Yif1b – Protein YIF1B, Rattus norvegicus

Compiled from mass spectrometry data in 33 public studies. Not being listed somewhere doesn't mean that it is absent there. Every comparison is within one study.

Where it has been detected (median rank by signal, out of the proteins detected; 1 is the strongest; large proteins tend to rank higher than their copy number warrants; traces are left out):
- bone marrow mesenchymal stromal cells  no. 1200 of 7300 (1 study)
- cultured neuronal cells  no. 1400 of 6300 (1 study)
- NR8383 macrophages  no. 790 of 1300 (1 study)
- INS-1E cells  no. 2300 of 10000 (1 study)
- C6 cells  no. 830 of 1300 (1 study)
- astrocytes  no. 1500 of 3700 (1 study)
- prostate  no. 1700 of 3900 (1 study)
- primitive heart tube  no. 2400 of 7100 (1 study)
- glomerulus  no. 2300 of 6200 (1 study)
- PC12 cells  no. 1800 of 3600 (1 study)
- heart primordium  no. 2700 of 7200 (1 study)
- submandibular gland  no. 2400 of 4700 (1 study)
- INS-1 cells  no. 2600 of 5000 (1 study)
- RCS cells  no. 2200 of 3400 (1 study)
- NR8383 cells  no. 2300 of 3700 (2 studies, 770 to 3900)
- kidney tubules  no. 3000 of 5900 (1 study)
- heart  no. 2900 of 5300 (2 studies, 2800 to 2900)
- cerebral cortex  no. 2600 of 3900 (1 study)
- atrial cardiomyocytes  no. 2800 of 4400 (1 study)
- spinal cord  no. 3000 of 4900 (3 studies, 1500 to 4500)
- trigeminal ganglion  no. 3100 of 4800 (1 study)
- testis  no. 3600 of 5600 (1 study)
- hippocampus  no. 4300 of 8000 (3 studies, 3100 to 5400)
- left atrium  no. 3600 of 5600 (1 study)
- left ventricle  no. 3600 of 5400 (1 study)
- neurointermediate lobe of pituitary  no. 4500 of 7400 (2 studies, 4200 to 4900)
- lung  no. 4800 of 7600 (2 studies, 3600 to 6100)
- kidney  no. 5000 of 7600 (2 studies, 4500 to 5400)

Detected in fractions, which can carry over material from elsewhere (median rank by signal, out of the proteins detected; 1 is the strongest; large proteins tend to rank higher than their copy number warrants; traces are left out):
- INS-1E cells, membranes  no. 1000 of 9300 (1 study)
- brain, synaptic vesicles  no. 760 of 3200 (1 study)
- INS-1E cells, nucleus  no. 2200 of 9300 (1 study)

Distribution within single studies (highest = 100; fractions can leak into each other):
- fractions of INS-1E cells: membranes 100, nucleus 40, whole 36, cytoplasm 1

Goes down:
- 3 days of differentiation vs undifferentiated myoblasts — membrane-enriched fraction of rat L6 myoblast cell line differentiated into myotubes — 1.7× (n=3)
- 7-day myotubes vs undifferentiated myoblasts — membrane-enriched fraction of rat L6 myoblast cell line differentiated into myotubes — 2.2× (n=3)

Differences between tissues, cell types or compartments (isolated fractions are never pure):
- cytoplasm vs total lysate — Rattus norvegicus INS-1E cells — 28× lower (n=3)
- membrane fraction vs total lysate — Rattus norvegicus INS-1E cells — 2.2× higher (n=3)